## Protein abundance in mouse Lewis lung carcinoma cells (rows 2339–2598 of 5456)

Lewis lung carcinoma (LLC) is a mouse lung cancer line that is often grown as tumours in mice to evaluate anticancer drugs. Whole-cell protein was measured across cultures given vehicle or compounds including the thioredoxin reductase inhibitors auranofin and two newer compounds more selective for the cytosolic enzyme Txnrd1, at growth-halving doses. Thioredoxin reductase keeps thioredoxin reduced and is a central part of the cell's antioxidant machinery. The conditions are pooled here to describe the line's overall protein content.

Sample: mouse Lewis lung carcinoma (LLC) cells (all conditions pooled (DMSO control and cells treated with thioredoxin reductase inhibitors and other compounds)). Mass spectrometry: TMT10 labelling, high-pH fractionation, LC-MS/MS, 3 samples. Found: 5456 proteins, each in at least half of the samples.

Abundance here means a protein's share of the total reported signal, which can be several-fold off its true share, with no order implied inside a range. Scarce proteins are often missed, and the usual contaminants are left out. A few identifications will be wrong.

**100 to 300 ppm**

| Symbol | Name |
| --- | --- |
| Abcd4 | Lysosomal cobalamin transporter ABCD4 |
| Abhd12 | Lysophosphatidylserine lipase ABHD12 |
| Acbd3 | Golgi resident protein GCP60 |
| Arfgap3 | ADP-ribosylation factor GTPase-activating protein 3 |
| Atp5if1 | ATPase inhibitor, mitochondrial |
| Atp5mg | ATP synthase F(0) complex subunit g, mitochondrial |
| Atp6v0d1 | V-type proton ATPase subunit d 1 |
| Babam2 | BRISC and BRCA1-A complex member 2 |
| Bbx | HMG box transcription factor BBX |
| Bicd2 | Protein bicaudal D homolog 2 |
| Brd2 | Bromodomain-containing protein 2 |
| Calm3/Calm2/Calm1 | Calmodulin-3 |
| Camk1 | Calcium/calmodulin-dependent protein kinase type 1 |
| Ccdc25 | Coiled-coil domain-containing protein 25 |
| Cd63 | CD63 antigen |
| Cdc27 | Cell division cycle protein 27 homolog |
| Cdk2 | Cyclin-dependent kinase 2 |
| Cdk7 | Cyclin-dependent kinase 7 |
| Cert1 | Ceramide transfer protein |
| Chmp1b1 | Charged multivesicular body protein 1B1 |
| Ciao1 | Probable cytosolic iron-sulfur protein assembly protein CIAO1 |
| Cnot3 | CCR4-NOT transcription complex subunit 3 |
| Cog2 | Conserved oligomeric Golgi complex subunit 2 |
| Ctcf | Transcriptional repressor CTCF |
| Eif6 | Eukaryotic translation initiation factor 6 |
| Enah | Protein enabled homolog |
| Exoc2 | Exocyst complex component 2 |
| Exosc2 | Exosome complex component RRP4 |
| Exosc3 | Exosome complex component RRP40 |
| Exosc5 | Exosome complex component RRP46 |
| Fahd1 | Oxaloacetate tautomerase FAHD1, mitochondrial |
| Fam162a | Protein FAM162A |
| Fam234a | Protein FAM234A |
| Fhip2a | FHF complex subunit HOOK interacting protein 2A |
| Fhl3 | Four and a half LIM domains protein 3 |
| Gabpa | GA-binding protein alpha chain |
| Gga1 | ADP-ribosylation factor-binding protein GGA1 |
| Grn | Progranulin |
| Gys1 | Glycogen [starch] synthase, muscle |
| Hspb8 | Heat shock protein beta-8 |
| Htatip2 | Protein HTATIP2 |
| Irf2bpl | Probable E3 ubiquitin-protein ligase IRF2BPL |
| Kank2 | KN motif and ankyrin repeat domain-containing protein 2 |
| Kin | DNA/RNA-binding protein KIN17 |
| Lamtor2 | Ragulator complex protein LAMTOR2 |
| Lsm7 | U6 snRNA-associated Sm-like protein LSm7 |
| M6pr | Cation-dependent mannose-6-phosphate receptor |
| Macroh2a2 | Core histone macro-H2A.2 |
| Mad1l1 | Mitotic spindle assembly checkpoint protein MAD1 |
| Marcksl1 | MARCKS-related protein |
| Mlh1 | DNA mismatch repair protein Mlh1 |
| Mnat1 | CDK-activating kinase assembly factor MAT1 |
| Mpst | 3-mercaptopyruvate sulfurtransferase |
| Myo6 | Unconventional myosin-VI |
| Naxd | ATP-dependent (S)-NAD(P)H-hydrate dehydratase |
| Ncstn | Nicastrin |
| Nelfcd | Negative elongation factor D |
| Nenf | Neudesin |
| Nfu1 | NFU1 iron-sulfur cluster scaffold homolog, mitochondrial |
| Nip7 | 60S ribosome subunit biogenesis protein NIP7 homolog |
| Paip1 | Polyadenylate-binding protein-interacting protein 1 |
| Pc | Pyruvate carboxylase, mitochondrial |
| Pfdn1 | Prefoldin subunit 1 |
| Pgam5 | Serine/threonine-protein phosphatase PGAM5, mitochondrial |
| Pgm3 | Phosphoacetylglucosamine mutase |
| Phf6 | PHD finger protein 6 |
| Pip4k2b | Phosphatidylinositol 5-phosphate 4-kinase type-2 beta |
| Polr1e | DNA-directed RNA polymerase I subunit RPA49 |
| Ppif | Peptidyl-prolyl cis-trans isomerase F, mitochondrial |
| Ppp2r5e | Serine/threonine-protein phosphatase 2A 56 kDa regulatory subunit epsilon isoform |
| Prkacb | cAMP-dependent protein kinase catalytic subunit beta |
| Prpf38b | Pre-mRNA-splicing factor 38B |
| Pus10 | tRNA pseudouridine synthase Pus10 |
| Rif1 | Telomere-associated protein RIF1 |
| Ripk1 | Receptor-interacting serine/threonine-protein kinase 1 |
| Rnf20 | E3 ubiquitin-protein ligase BRE1A |
| Rnf40 | E3 ubiquitin-protein ligase BRE1B |
| Rpl37 | Large ribosomal subunit protein eL37 |
| Rptor | Regulatory-associated protein of mTOR |
| Smarcb1 | SWI/SNF-related matrix-associated actin-dependent regulator of chromatin subfamily B member 1 |
| Snrpf | Small nuclear ribonucleoprotein F |
| Snx3 | Sorting nexin-3 |
| Sptlc1 | Serine palmitoyltransferase 1 |
| Stat3 | Signal transducer and activator of transcription 3 |
| Stau1 | Double-stranded RNA-binding protein Staufen homolog 1 |
| Sting1 | Stimulator of interferon genes protein |
| Tor1a | Torsin-1A |
| Trp53 | Cellular tumor antigen p53 |
| Tut4 | Terminal uridylyltransferase 4 |
| Ube3c | Ubiquitin-protein ligase E3C |
| Vps35l | VPS35 endosomal protein-sorting factor-like |
| Wdhd1 | WD repeat and HMG-box DNA-binding protein 1 |
| Wtap | Pre-mRNA-splicing regulator WTAP |
| Yap1 | Transcriptional coactivator YAP1 |
| Ythdc1 | YTH domain-containing protein 1 |
| Zwint | Outer kinetochore KNL1 complex subunit ZWINT |

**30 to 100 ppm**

| Symbol | Protein |
| --- | --- |
| Aarsd1 | Alanyl-tRNA editing protein Aarsd1 |
| Acbd6 | Acyl-CoA-binding domain-containing protein 6 |
| Ano6 | Anoctamin-6 |
| Anp32b | Acidic leucine-rich nuclear phosphoprotein 32 family member B |
| Arf4 | ADP-ribosylation factor 4 |
| Arl2 | ADP-ribosylation factor-like protein 2 |
| Arpp19 | cAMP-regulated phosphoprotein 19 |
| Asah1 | Acid ceramidase |
| Asap2 | Arf-GAP with SH3 domain, ANK repeat and PH domain-containing protein 2 |
| Asrgl1 | Isoaspartyl peptidase/L-asparaginase |
| Atg3 | Ubiquitin-like-conjugating enzyme ATG3 |
| Atp5mf | ATP synthase F(0) complex subunit f, mitochondrial |
| Bag5 | BAG family molecular chaperone regulator 5 |
| Bod1l | Biorientation of chromosomes in cell division protein 1-like 1 |
| Bphl | Serine hydrolase BPHL |
| Carnmt1 | Carnosine N-methyltransferase |
| Cbl | E3 ubiquitin-protein ligase CBL |
| Ccdc50 | Coiled-coil domain-containing protein 50 |
| Ccn1 | CCN family member 1 |
| Ccnh | Cyclin-H |
| Cdk5rap3 | CDK5 regulatory subunit-associated protein 3 |
| Cdkn2aip | CDKN2A-interacting protein |
| Cdr2l | Cerebellar degeneration-related protein 2-like |
| Chd2 | Chromodomain-helicase-DNA-binding protein 2 |
| Chtop | Chromatin target of PRMT1 protein |
| Cnot10 | CCR4-NOT transcription complex subunit 10 |
| Cnpy2 | Protein canopy homolog 2 |
| Cnpy3 | Protein canopy homolog 3 |
| Cog5 | Conserved oligomeric Golgi complex subunit 5 |
| Ctc1 | CST complex subunit CTC1 |
| Cwc27 | Spliceosome-associated protein CWC27 homolog |
| Dcxr | L-xylulose reductase |
| Ddx51 | ATP-dependent RNA helicase DDX51 |
| Dennd10 | DENN domain-containing protein 10 |
| Dhrs4 | Dehydrogenase/reductase SDR family member 4 |
| Dis3l2 | DIS3-like exonuclease 2 |
| Dnaaf5 | Dynein axonemal assembly factor 5 |
| Dpm1 | Dolichol-phosphate mannosyltransferase subunit 1 |
| Dr1 | Protein Dr1 |
| Dynll1 | Dynein light chain 1, cytoplasmic |
| Echdc3 | Enoyl-CoA hydratase domain-containing protein 3, mitochondrial |
| Edc3 | Enhancer of mRNA-decapping protein 3 |
| Emc2 | ER membrane protein complex subunit 2 |
| Fastkd2 | FAST kinase domain-containing protein 2, mitochondrial |
| Fnta | Protein farnesyltransferase/geranylgeranyltransferase type-1 subunit alpha |
| Fundc2 | FUN14 domain-containing protein 2 |
| Gatd1 | Glutamine amidotransferase-like class 1 domain-containing protein 1 |
| Gid8 | Glucose-induced degradation protein 8 homolog |
| Glmn | Glomulin |
| Gnl3l | Guanine nucleotide-binding protein-like 3-like protein |
| Gpatch8 | G patch domain-containing protein 8 |
| Grwd1 | Glutamate-rich WD repeat-containing protein 1 |
| H2az2/H2az1 | Histone H2A.V |
| Hells | Lymphocyte-specific helicase |
| Hexa | Beta-hexosaminidase subunit alpha |
| Hip1 | Huntingtin-interacting protein 1 |
| Hs1bp3 | HCLS1-binding protein 3 |
| Hsdl2 | Hydroxysteroid dehydrogenase-like protein 2 |
| Impdh1 | Inosine-5'-monophosphate dehydrogenase 1 |
| Ints4 | Integrator complex subunit 4 |
| Ipo11 | Importin-11 |
| Itpa | Inosine triphosphate pyrophosphatase |
| L3hypdh | Trans-L-3-hydroxyproline dehydratase |
| Lars2 | Probable leucine--tRNA ligase, mitochondrial |
| Ldlr | Low-density lipoprotein receptor |
| Lrrfip2 | Leucine-rich repeat flightless-interacting protein 2 |
| Magt1 | Dolichyl-diphosphooligosaccharide--protein glycosyltransferase subunit MAGT1 |
| Mcat | Malonyl-CoA-acyl carrier protein transacylase, mitochondrial |
| Mccc2 | Methylcrotonoyl-CoA carboxylase beta chain, mitochondrial |
| Mecr | Enoyl-[acyl-carrier-protein] reductase, mitochondrial |
| Mfge8 | Lactadherin |
| Mon2 | Protein MON2 homolog |
| Mrpl44 | Large ribosomal subunit protein mL44 |
| Mt1 | Metallothionein-1 |
| Mt2 | Metallothionein-2 |
| Mvb12a | Multivesicular body subunit 12A |
| Ndufa12 | NADH dehydrogenase [ubiquinone] 1 alpha subcomplex subunit 12 |
| Ndufa2 | NADH dehydrogenase [ubiquinone] 1 alpha subcomplex subunit 2 |
| Ndufa7 | NADH dehydrogenase [ubiquinone] 1 alpha subcomplex subunit 7 |
| Ndufs7 | NADH dehydrogenase [ubiquinone] iron-sulfur protein 7, mitochondrial |
| Nedd1 | Protein NEDD1 |
| Noa1 | Nitric oxide-associated protein 1 |
| Nop10 | H/ACA ribonucleoprotein complex subunit 3 |
| Nr3c1 | Glucocorticoid receptor |
| Osgep | tRNA N6-adenosine threonylcarbamoyltransferase |
| Parva | Alpha-parvin |
| Pef1 | Peflin |
| Pex14 | Peroxisomal membrane protein PEX14 |
| Pih1d1 | PIH1 domain-containing protein 1 |
| Pik3r4 | Phosphoinositide 3-kinase regulatory subunit 4 |
| Plekho2 | Pleckstrin homology domain-containing family O member 2 |
| Pno1 | RNA-binding protein PNO1 |
| Polb | DNA polymerase beta |
| Polr1c | DNA-directed RNA polymerases I and III subunit RPAC1 |
| Polr1g | DNA-directed RNA polymerase I subunit RPA34 |
| Pom121 | Nuclear envelope pore membrane protein POM 121 |
| Ppa2 | Inorganic pyrophosphatase 2, mitochondrial |
| Ppil4 | Peptidyl-prolyl cis-trans isomerase-like 4 |
| Ppp4r1 | Serine/threonine-protein phosphatase 4 regulatory subunit 1 |
| Prkaca | cAMP-dependent protein kinase catalytic subunit alpha |
| Prps2 | Ribose-phosphate pyrophosphokinase 2 |
| Prrc1 | Protein PRRC1 |
| Prune1 | Exopolyphosphatase PRUNE1 |
| Pspc1 | Paraspeckle component 1 |
| Ptpn2 | Tyrosine-protein phosphatase non-receptor type 2 |
| Ptrh2 | Peptidyl-tRNA hydrolase 2, mitochondrial |
| Pwp1 | Periodic tryptophan protein 1 homolog |
| Q6PIU9 | Uncharacterized protein FLJ45252 homolog |
| Qrich1 | Transcriptional regulator QRICH1 |
| Racgap1 | Rac GTPase-activating protein 1 |
| Rala | Ras-related protein Ral-A |
| Rbbp4 | Histone-binding protein RBBP4 |
| Rbbp9 | Serine hydrolase RBBP9 |
| Rbm34 | RNA-binding protein 34 |
| Rida | 2-iminobutanoate/2-iminopropanoate deaminase |
| Rnf114 | E3 ubiquitin-protein ligase RNF114 |
| Rpp30 | Ribonuclease P protein subunit p30 |
| S100a13 | Protein S100-A13 |
| Safb2 | Scaffold attachment factor B2 |
| Sde2 | Splicing regulator SDE2 |
| Sec61b | Protein transport protein Sec61 subunit beta |
| Selenoh | Selenoprotein H |
| Sephs1 | Selenide, water dikinase 1 |
| Serpinb9 | Leukocyte elastase inhibitor |
| Sfn | 14-3-3 protein sigma |
| Sh3glb2 | Endophilin-B2 |
| Slc16a1 | Monocarboxylate transporter 1 |
| Slc2a1 | Solute carrier family 2, facilitated glucose transporter member 1 |
| Slc33a1 | Acetyl-coenzyme A transporter 1 |
| Slc7a1 | High affinity cationic amino acid transporter 1 |
| Slc7a5 | Large neutral amino acids transporter small subunit 1 |
| Smad2 | Mothers against decapentaplegic homolog 2 |
| Smad4 | Mothers against decapentaplegic homolog 4 |
| Spag7 | Sperm-associated antigen 7 |
| Sqor | Sulfide:quinone oxidoreductase, mitochondrial |
| Src | Proto-oncogene tyrosine-protein kinase Src |
| Srp19 | Signal recognition particle 19 kDa protein |
| Srp9 | Signal recognition particle 9 kDa protein |
| Srsf11 | Serine and arginine-rich splicing factor 11 |
| Ssr4 | Translocon-associated protein subunit delta |
| Sun2 | SUN domain-containing protein 2 |
| Surf4 | Surfeit locus protein 4 |
| Tatdn1 | Deoxyribonuclease TATDN1 |
| Tbcc | Tubulin-specific chaperone C |
| Tbl2 | Transducin beta-like protein 2 |
| Thada | tRNA (32-2'-O)-methyltransferase regulator THADA |
| Tmed5 | Transmembrane emp24 domain-containing protein 5 |
| Tmem109 | Voltage-gated monoatomic cation channel TMEM109 |
| Tns3 | Tensin-3 |
| Tor1b | Torsin-1B |
| Trim16 | Tripartite motif-containing protein 16 |
| Trim47 | E3 ubiquitin-protein ligase TRIM47 |
| Ttc1 | Tetratricopeptide repeat protein 1 |
| Txnl4a | Thioredoxin-like protein 4A |
| Uba5 | Ubiquitin-like modifier-activating enzyme 5 |
| Unc45a | Protein unc-45 homolog A |
| Vps28 | Vacuolar protein sorting-associated protein 28 homolog |
| Vti1b | Vesicle transport through interaction with t-SNAREs homolog 1B |
| Ylpm1 | YLP motif-containing protein 1 |
| Ythdf2 | YTH domain-containing family protein 2 |
| Yy1 | Transcriptional repressor protein YY1 |
| Zc3hc1 | Zinc finger C3HC-type protein 1 |
| Zcchc8 | Zinc finger CCHC domain-containing protein 8 |
| Znhit6 | Box C/D snoRNA protein 1 |